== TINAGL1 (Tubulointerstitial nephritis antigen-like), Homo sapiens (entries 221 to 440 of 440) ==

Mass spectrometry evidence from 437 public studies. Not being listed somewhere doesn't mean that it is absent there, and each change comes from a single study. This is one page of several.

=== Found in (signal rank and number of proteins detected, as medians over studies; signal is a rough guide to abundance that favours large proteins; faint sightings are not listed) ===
SU.86.86 cells: rank 4100 of 7900 (1 study)
astrocytes (Homo sapiens with Severe acute respiratory syndrome coronavirus 2): rank 3500 of 5600 (1 study)
colon goblet cells: rank 3900 of 6800 (1 study)
dentate gyrus: rank 3400 of 4900 (1 study)
HPAC cells: rank 3800 of 6100 (1 study)
fibroblasts (Homo sapiens with Human betaherpesvirus 5): rank 4100 of 6900 (1 study)
HaCaT cells: rank 4100 of 6600 (1 study)
fibroblasts: rank 4200 of 6800 (1 study)
Caco-2 cells: rank 4500 of 7400 (1 study)
mesangial cells: rank 4300 of 6800 (1 study)
iPSC-derived myoblasts: rank 4000 of 5700 (1 study)
Caco-2 cells (Homo sapiens with Severe acute respiratory syndrome coronavirus 2): rank 4600 of 7400 (1 study)
SNU-C5 cells: rank 4800 of 8000 (1 study)
KM12 cells: rank 4400 of 6700 (1 study)
A375 cells: rank 4600 of 7000 (2 studies, 3700 to 5500)
SNU-C5 cells (Homo sapiens with Escherichia coli): rank 5300 of 9100 (1 study)
induced pluripotent stem cells: rank 4700 of 7300 (1 study)
SW1990 cells: rank 4800 of 7000 (1 study)
Huh7 cells: rank 5100 of 7400 (1 study)
embryonic stem cells: rank 5900 of 8900 (1 study)
PC-3 cells: rank 6300 of 9000 (1 study)

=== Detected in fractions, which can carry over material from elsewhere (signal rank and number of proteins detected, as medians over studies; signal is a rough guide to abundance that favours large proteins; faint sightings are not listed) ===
cerebral cortex, microvessels: rank 13 of 6100 (1 study)
kidney tubulointerstitium, extracellular matrix-enriched fraction: rank 11 of 1500 (1 study)
SK-OV-3 cells, extracellular vesicles: rank 15 of 1200 (1 study)
prefrontal cortex, extracellular matrix: rank 11 of 350 (1 study)
glomerulus, extracellular matrix-enriched fraction: rank 21 of 1100 (1 study)
lung, insoluble fraction: rank 27 of 1400 (1 study)
brain microvessels, microvessels: rank 30 of 1600 (1 study)
left ventricle, extracellular matrix: rank 11 of 190 (1 study)
hippocampus, extracellular matrix: rank 18 of 500 (1 study)
PC-9 cells, culture medium: rank 9 of 110 (1 study)
cerebellum, extracellular matrix: rank 18 of 390 (1 study)
BxPC-3 cells, culture medium: rank 54 of 2600 (1 study)
T-47D cells, extracellular vesicles: rank 30 of 690 (1 study)
brain, extracellular matrix: rank 41 of 1200 (1 study)
AGS cells, extracellular vesicles: rank 45 of 1400 (1 study)
cingulate gyrus, sarkosyl-insoluble fraction: rank 44 of 1100 (1 study)
RL95-2 cells, extracellular vesicles: rank 54 of 1400 (1 study)
cerebral cortex, insoluble fraction: rank 55 of 1200 (1 study)
A431 cells, culture medium: rank 58 of 1100 (1 study)
H1975 cells, culture medium: rank 44 of 640 (1 study)
placenta, extracellular matrix: rank 58 of 1100 (1 study)
MDA-MB-231 cells, extracellular vesicles: rank 76 of 1800 (5 studies, 27 to 420)
aorta, whole extract: rank 66 of 1200 (1 study)
aorta, anion exchange late peak: rank 67 of 1200 (1 study)
HNSCC cell lines, culture medium: rank 110 of 3000 (1 study)
AGS cells, extracellular vesicles (Homo sapiens with Helicobacter pylori): rank 86 of 1600 (1 study)
AsPC-1 cells, culture medium: rank 90 of 1300 (1 study)
COLO 205 cells, culture medium: rank 120 of 2200 (1 study)
aorta, anion exchange early peak: rank 92 of 1200 (1 study)
HPDE cells, culture medium: rank 120 of 2000 (1 study)
MDA-MB-468 cells, culture medium: rank 140 of 2400 (1 study)
N/TERT keratinocytes, culture medium: rank 78 of 740 (1 study)
lung scaffold, decellularized extracellular matrix: rank 64 of 480 (1 study)
parietal cortex, extracellular matrix: rank 71 of 590 (1 study)
keratinocytes, culture medium: rank 110 of 1400 (2 studies, 31 to 190)
COLO 205 cells, extracellular vesicles: rank 140 of 2100 (1 study)
SW480 cells, culture medium: rank 200 of 3700 (2 studies, 200 to 210)
spinal cord, insoluble fraction: rank 91 of 690 (1 study)
endothelial cells, extracellular vesicles: rank 120 of 1100 (1 study)
PC-3 cells, extracellular vesicles: rank 96 of 670 (1 study)
HT-29 cells, culture medium: rank 170 of 2200 (1 study)
lung, extracellular matrix: rank 68 of 320 (1 study)
brain tumor, extracellular matrix: rank 73 of 340 (1 study)
aorta, heparin cation exchange peak: rank 170 of 1900 (1 study)
prefrontal cortex, small extracellular vesicles: rank 91 of 510 (1 study)
aortic valve, core matrisome extract: rank 120 of 740 (1 study)
engineered vascular tissue, ECM-enriched extract (guanidine): rank 400 of 7800 (1 study)
HBEC3-KT cells, culture medium: rank 97 of 460 (1 study)
HBEC34-KT cells, culture medium: rank 180 of 1400 (1 study)
SW480 cells, extracellular vesicles: rank 220 of 2000 (1 study)
MDA-MB-231 cells, culture medium: rank 270 of 2800 (2 studies, 200 to 340)
HT-29 cells, extracellular vesicles: rank 250 of 2300 (1 study)
HUVEC, culture medium: rank 310 of 3100 (1 study)
pancreatic ductal adenocarcinoma cells, secretome: rank 310 of 3100 (1 study)
HaCaT cells, culture medium: rank 190 of 1100 (3 studies, 150 to 190)
fibroblasts, culture medium: rank 110 of 400 (1 study)
HPDE6-C7 cells, cell-derived extracellular matrix: rank 140 of 570 (1 study)
HCC4011 cells, culture medium: rank 170 of 850 (1 study)
colorectal cancer organoids, culture medium: rank 410 of 3700 (1 study)
JEG-3 cells, extracellular vesicles: rank 280 of 1600 (1 study)
bronchial epithelial cells, mucus: rank 450 of 4000 (1 study)
KM12L4a cells, culture medium: rank 380 of 2700 (1 study)
skin, soluble ECM extract: rank 190 of 700 (1 study)
nasal epithelial cells, mucus: rank 470 of 4000 (1 study)
keratinocytes, integrin adhesion complexes: rank 290 of 1500 (1 study)
LoVo cells, culture medium: rank 350 of 2100 (1 study)
LoVo cells, extracellular vesicles: rank 350 of 2000 (1 study)
HCC4006 cells, culture medium: rank 240 of 850 (1 study)
LS1034 cells, culture medium: rank 690 of 5700 (1 study)
liver, RIPA-insoluble fraction: rank 360 of 1600 (1 study)
HCT116 cells, extracellular vesicles: rank 340 of 1200 (2 studies, 160 to 530)
DiFi cells, extracellular nanoparticles: rank 360 of 1300 (1 study)
brain microvascular endothelial cells, extracellular vesicles: rank 390 of 1500 (2 studies, 320 to 460)
JEG-3 cells, extracellular vesicles (Homo sapiens with Zika virus): rank 420 of 1600 (1 study)
N/TERT keratinocytes, cell surface: rank 650 of 2800 (1 study)
HCT116 cells, mitochondria: rank 650 of 2700 (1 study)
colorectal cancer cell lines, culture medium: rank 910 of 4100 (1 study)
pancreatic cancer cell lines, culture medium: rank 930 of 4100 (1 study)
cancer-associated fibroblasts, culture medium: rank 940 of 4100 (1 study)
LAPC-4 cells, extracellular vesicles: rank 1100 of 5600 (1 study)
angular gyrus, sarkosyl-insoluble fraction: rank 1900 of 7500 (1 study)

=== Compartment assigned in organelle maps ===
nucleus (UniProt gives secreted): SGBS preadipocytes

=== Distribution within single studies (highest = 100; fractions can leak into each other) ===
upper aerodigestive tract cancer cell lines 100, urinary tract cancer cells 53, kidney cancer cell lines 49, thyroid cancer cells 46, down to autonomic ganglia cancer cell lines 5
HCC1954 cells 100, HCC1937 cells 95, HCC70 cells 71, SK-BR-3 cells 68, down to BT-549 cells 26
SUM149PT cells 100, HCC1143 cells 58, BT-20 cells 52, HCC38 cells 47, down to MCF7 cells 10
HCC1937 cells 100, MDA-MB-231 cells 84, MDA-MB-468 cells 69, HCC2157 cells 60, down to MDA-MB-453 cells 31
liver sinusoidal endothelial cells 100, hepatic stellate cells 5
HT-29 cells 100, induced pluripotent stem cells 12, RKO cells 2
embryoid bodies 100, embryonic stem cells 39, foreskin fibroblasts 34
SU.86.86 cells 100, KYSE-270 cells 31
white adipose tissue 100, adipocytes 70, stromal vascular fraction 14
NCI-H1975 cells culture medium 100, NCI-H1437 cells culture medium 47
fractions of DiFi cells: non-vesicular fraction 100, heavy extracellular vesicles 28
fractions of aorta: anion exchange late peak 100, whole extract 87, heparin cation exchange peak 43
fractions of MDA-MB-231 cells: small extracellular vesicles 100, large extracellular vesicles 85, motile vesicles 3, blebbisomes 1

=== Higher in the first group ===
human A375 melanoma cells; tunicamycin vs untreated, in parental cells: quantified only in parental tunicamycin (n=3, technical repeats)
primary human brain astrocytes cultured from healthy cortical tissue; SARS-CoV-2 infection vs mock: 1.6x (n=3)
primary human brain astrocytes cultured from healthy cortical tissue; HIV-1 and SARS-CoV-2 co-infection vs mock: 1.9x (n=3)
primary normal human bronchial epithelial cells (NHBE) grown in culture; SARS-CoV-2 infection vs mock, both vehicle-treated: 1.8x (n=6)
human Calu-3 lung adenocarcinoma cells; ancestral SARS-CoV-2 (7 days) vs UV-inactivated ancestral virus: 1.3x (n=3)
human Calu-3 lung adenocarcinoma cells; ancestral SARS-CoV-2 (7 days) vs not infected: 1.3x (n=3)
human Calu-3 lung adenocarcinoma cells; alpha variant SARS-CoV-2 (7 days) vs not infected: 1.9x (n=3)
cultured human cells (FamC set); Torin plus ATR inhibitor vs Torin alone: 1.5x (n=4)
extracellular matrix purified from cultured human dermal fibroblasts with inducible shRNA, treated with sorbitol; doxycycline-induced anti-PRSS35 shRNA vs anti-PRSS35 shRNA without doxycycline (DMSO): 2.1x (n=3)
conditioned medium of human DiFi colorectal cancer cells; 3D bioreactor vs 2D plate culture, supermeres: 3.7x (n=3)
embryoid bodies differentiated from human HS980 embryonic stem cells vs human HS980 embryonic stem cells; embryoid body differentiation vs undifferentiated stem cells: 2.5x (n=3)
serum-free conditioned medium of human HBEC3-KT bronchial epithelial cells; EGFR L858R vs GFP, both with wild-type p53: 1.7x (n=3)
serum-free conditioned medium of human HBEC3-KT bronchial epithelial cells; EGFR L858R with dominant-negative p53 C-terminal fragment vs GFP with wild-type p53: 1.6x (n=3)
human HCCLM3 hepatocellular carcinoma cells; TGFB1 (10 ng/mL, 48 h) vs untreated: quantified only in TGFB1 (n=3)
human HT29 colorectal cancer cells; PHD2 and GSTP1 double knockout vs control: 2.4x (n=3)
human HT-29 colorectal adenocarcinoma cells; 25 µM mitragynine (24 h) vs DMSO vehicle: 1.8x (n=5)
human HT-29 colorectal adenocarcinoma cells; 50 µM mitragynine (24 h) vs DMSO vehicle: 2.2x (n=5)
induced hepatocytes differentiated from human iPSCs in culture vs human induced pluripotent stem cells; induced hepatocytes vs iPSCs, both control: quantified only in iHep control (n=5)
H9 human embryonic stem cells differentiating into induced neurons by NGN2 induction; day 1 vs day 0 of neuronal differentiation: 6.7x (n=2)
H9 human embryonic stem cells differentiating into induced neurons by NGN2 induction; day 2 vs day 0 of neuronal differentiation: 2.1x (n=2)
H9 human embryonic stem cells differentiating into induced neurons by NGN2 induction; day 4 vs day 0 of neuronal differentiation: 1.4x (n=2)
H9 human embryonic stem cells differentiating into induced neurons by NGN2 induction; day 6 vs day 0 of neuronal differentiation: 1.5x (n=2); this study has 4 more such comparisons
decellularized extracellular matrix deposited by iPSC-derived cardiac fibroblasts; pro-fibrotic conditions (no bFGF, higher seeding density) vs control (bFGF): 96x (n=3)
human iPSC-derived cardiomyocytes; day 60 vs day 5 of maturation, wild type: quantified only in WT day 60 flat (n=3)
human induced pluripotent stem cells differentiated into keratinocytes in culture; day 17 of differentiation vs day 0: quantified only in Day 17 (n=5)
chronically BRAF-inhibitor adapted human K029A melanoma cells; pitavastatin (24 h) vs DMSO, in LacZ-expressing cells: 1.5x (n=3)
kidney organoids differentiated from human induced pluripotent stem cells; day 34 vs day 22 of differentiation: 2.1x (n=3)
RIPA-insoluble protein fraction of human liver tissue; severe alcohol-related hepatitis vs healthy liver: 4.4x (n=11)
human MDA-MB-231 triple-negative breast cancer cells; cisplatin-resistant vs cisplatin-sensitive: 1.5x (n=3)
human OVCAR3 ovarian cancer cells; wheldone (1 µM, 24 h) vs DMSO: 2x (n=3)
pancreatic cells differentiated in vitro from human embryonic stem cell line HUES8; day 59 duct-like organoids vs day 13 pancreatic progenitors: 2.6x (n=3)
human ReNcell neural stem cells differentiated into neurons; day 3 vs day 0 of neuronal induction, 3D culture: 2.4x (n=2)
human ReNcell neural stem cells differentiated into neurons; day 8 vs day 0 of neuronal induction, 3D culture: 2.6x (n=2)
human ReNcell neural stem cells differentiated into neurons; day 18 vs day 0 of neuronal induction, 3D culture: 2.6x (n=2)
human induced pluripotent stem cell-derived retinal pigment epithelium monolayers; 12 h after enzymatic dissociation vs undissociated monolayer: 1.6x (n=3)
human SW1222 colorectal cancer cells; hypoxia vs normoxia, both at pH 6.4: 3.1x (n=3)
human SW1222 colorectal cancer cells; acidic pH 6.4 vs pH 7.4, both in hypoxia: 3.8x (n=3)
human U2OS cells; EL133 vs Bardoxolone: 2.1x (n=4)
human umbilical vein endothelial cells (HUVEC) cultured under flow or static conditions; laminar shear stress vs static: 2x (n=4)
human umbilical vein endothelial cells (HUVEC) cultured under flow or static conditions; laminar vs oscillatory shear stress: 2.6x (n=4)
tissue-engineered human veins; reconditioning with whole blood vs decellularized: 1.8x (n=15)

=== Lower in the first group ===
human 22Rv1 prostate cancer cells vs human RWPE-1 benign prostate epithelial cells; 22Rv1 prostate cancer cells vs benign RWPE-1 cells, both in MEM: quantified only in RWPE-1 MEM (n=3)
adrenal gland tissue from children; adrenocortical tumour vs normal adrenal tissue: 2.3x (n=32)
ascending colon biopsies from pediatric patients; ulcerative colitis affected area vs control: 1.8x (n=30)
concentrated conditioned medium of human bone marrow-derived multipotent stromal cells cultured in serum-free medium; CHIR99021 plus IFN-gamma vs untreated: 1.6x (n=4)
surgically resected breast tissue from patients with triple-negative breast cancer; triple-negative breast tumor vs matched adjacent non-tumor tissue: 9.8x (n=9)
primary normal human bronchial epithelial cells (NHBE) grown in culture; DZNep vs vehicle, SARS-CoV-2 infected: 1.5x (n=6)
brain microvessels isolated from post-mortem human cortex; development group (neonates and infants) vs children and adults: 3.8x (n=10)
formalin-fixed paraffin-embedded tissue from colorectal cancer patients; primary colorectal cancer tumour vs normal colon tissue: 1.9x (n=16)
colon tissue of patients with metastatic colorectal cancer; primary colorectal carcinoma vs normal adjacent mucosa: 4.1x (n=4)
colorectal adenocarcinoma tissue of colorectal cancer patients vs colonic mucosa of colorectal cancer patients; colorectal adenocarcinoma vs matched benign colonic mucosa: 2.3x (n=15)
cultured human cells; covalent PIN1 inhibitor CL41 vs DMSO: 1.5x (n=2)
cultured human cells; covalent PIN1 inhibitor CL71 vs DMSO: 1.4x (n=2)
embryoid bodies differentiated from human hi12 iPSCs vs human hi12 induced pluripotent stem cells; embryoid bodies vs iPSCs: 1.9x (n=3)
microdissected parenchymal regions of pancreas from pancreatic ductal adenocarcinoma patients; neoplastic parenchyma vs histologically healthy acinar parenchyma: 2.6x (n=9)
human HepG2 hepatoma cells; acetaminophen plus interleukin-6 vs interleukin-6 alone: 2.3x (n=3)
human HMC3 microglia cells; PLD3 knockout vs wild type: 1.7x (n=3)
intestinal biopsies (ileum or colon) from newly diagnosed, treatment-naive patients and healthy controls; Crohn's disease vs healthy control: 1.6x (n=67)
human induced pluripotent stem cells differentiated into keratinocytes in culture; passage 0 vs day 17 of differentiation: 12x (n=5)
adjacent non-tumour kidney tissue from patients with chromophobe renal cell carcinoma; chromophobe renal cell carcinoma tumour vs adjacent healthy kidney tissue: 1.8x (n=10)
culture medium of human kidney PDGFRβ+ mesenchymal cells; TGF-β1 (48 h) vs untreated: 1.5x (n=3)
culture medium of human kidney PDGFRβ+ mesenchymal cells; TGF-β1 (72 h) vs untreated: 1.4x (n=3)
liver tissue of hepatocellular carcinoma patients; hepatocellular carcinoma tumor vs matched adjacent non-tumor tissue: 3.8x (n=8)
human LNCaP prostate cancer cells vs human RWPE-1 benign prostate epithelial cells; LNCaP prostate cancer cells vs benign RWPE-1 cells, both in MEM: quantified only in RWPE-1 MEM (n=3)
lung tissue of non-small cell lung cancer patients; lung tumor vs normal tumor-adjacent tissue: 2.7x (n=25)
early-stage non-small cell lung cancer tumours; large cell carcinoma vs adenocarcinoma: 1.4x (n=22)
serum-free culture medium of human MDA-MB-231 breast cancer cells; palbociclib (7 days) vs DMSO: 2.2x (n=3)
human PaTu-8902 pancreatic cancer cells; 500 nM brequinar (7 days) vs DMSO: 1.5x (n=3)
human PaTu-8902 pancreatic cancer cells; 5 uM brequinar (7 days) vs DMSO: 1.9x (n=3)
human PC3 prostate cancer cells vs human RWPE-1 benign prostate epithelial cells; PC3 prostate cancer cells vs benign RWPE-1 cells, both in MEM: quantified only in RWPE-1 MEM (n=3)
patient-derived organoids from metastatic prostate cancer (line B110L); olaparib plus abiraterone (24 h) vs untreated: 1.7x (n=2)
human RWPE-1 benign prostate epithelial cells; KSFM vs MEM culture medium in RWPE-1 cells: 2.9x (n=3)
human SW620 colorectal adenocarcinoma cells vs human SW480 colorectal adenocarcinoma cells; SW620 vs SW480 cells: 1.3x (n=3)
human U251 glioblastoma cells under continuous temozolomide treatment; temozolomide for 3 days vs untreated: 1.7x (n=5)
human U251 glioblastoma cells under continuous temozolomide treatment; temozolomide for 6 days vs untreated: 2x (n=5)
human U251 glioblastoma cells under continuous temozolomide treatment; temozolomide for 10 days vs untreated: 1.9x (n=5)
human U251 glioblastoma cells under continuous temozolomide treatment; temozolomide for 13 days vs untreated: 1.8x (n=5)
human U2OS cells; Bardoxolone vs DMSO: 2.2x (n=4)
urothelial bladder cancer tissue from patients; stage T2-T3 grade 3 vs stage Ta grade 1 tumours: 2x (n=6)
urine of adult people; CKD stage 3 vs healthy controls: 4x (n=6)
uterine fibroid tissue from women undergoing surgery vs uterine myometrium tissue from women undergoing surgery for uterine fibroids; fibroid vs myometrium: 1.4x (n=39)

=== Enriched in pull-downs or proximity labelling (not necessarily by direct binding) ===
StcE E447D mucin pull-downs from human Capan-2 pancreatic cancer cell lysate vs human Capan-2 pancreatic cancer cell lysate; StcE E447D pull-down vs unenriched lysate: 790x (n=3)
engineered vascular tissues (fibrin-based 3D hydrogels) from primary human aortic smooth muscle cells, deglycosylated; guanidine-extracted ECM-enriched fraction vs tissue lysis buffer soluble fraction: 26x (n=7)

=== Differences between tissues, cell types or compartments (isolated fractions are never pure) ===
Homo sapiens; primary adipocytes vs stromal vascular fraction: 4.8x higher (n=7)
guanidine-HCl extracts of thoracic aortic aneurysm tissue from patients; heparin cation exchange peak vs protein extract: 2.1x lower (n=4)
Homo sapiens; blood outgrowth endothelial cells vs umbilical vein endothelial cells, both untreated: 2.4x higher (n=3)
extracellular vesicles isolated by density gradient from postmortem brain tissue of individuals with Alzheimer's disease; density fraction 4 (endo-lysosomal-enriched EVs) vs fraction 1 (plasma membrane-enriched EVs): 2.7x lower (n=8)
small extracellular vesicles from human cardiac progenitor cell cultures, SEC-separated; P1 vs P2 subpopulation: quantified only in P2 middle (n=4)
Homo sapiens; artery vs adjacent parenchyma, non-demented control: quantified only in Control artery (n=4)
cortical brain tissue of healthy adult humans; isolated cerebral vessels vs bulk cortical tissue: 14x higher (n=4)
conditioned medium of human DiFi colorectal cancer cells; supermeres vs extracellular vesicle pellet, 2D culture: 3.3x lower (n=3)
conditioned medium of human DiFi colorectal cancer cells; exomeres vs extracellular vesicle pellet, 3D culture: 3.6x higher (n=3)
conditioned medium of human DiFi colorectal cancer cells grown in a 3D hollow-fiber bioreactor; heavy EVs vs small EVs: 14x higher (n=4)
conditioned medium of human DiFi colorectal cancer cells grown in a 3D hollow-fiber bioreactor; non-vesicular fraction vs small EVs: 18x higher (n=4)
Homo sapiens; immortalized HCMEC/D3 cells vs primary HBMVEC: 3.7x lower (n=3)
Homo sapiens; HT-29 cells vs iPSCs: 8.1x higher (n=3)
Homo sapiens; HUVECs vs iPSCs: 9.7x higher (n=3)
laser-microdissected formalin-fixed paraffin-embedded lung sections from people with idiopathic pulmonary fibrosis; blood vessels vs alveoli: 17x higher (n=3)
extracellular vesicles from human MDA-MB-231 breast cancer cells; MoVes vs small EVs: 26x lower (n=3)
Homo sapiens prefrontal cortex; large EVs vs small EVs, both from non-demented controls: quantified only in control small EVs (n=3, technical repeats)
Homo sapiens; skull vs pelvis: 2x higher (n=15)
Homo sapiens; skull vs vertebra: 2.1x higher (n=15)
Homo sapiens; subacromial bursa vs supraspinatus tendon: 3.6x higher (n=7)
Homo sapiens; whole adipose tissue vs stromal vascular fraction: 7.5x higher (n=7)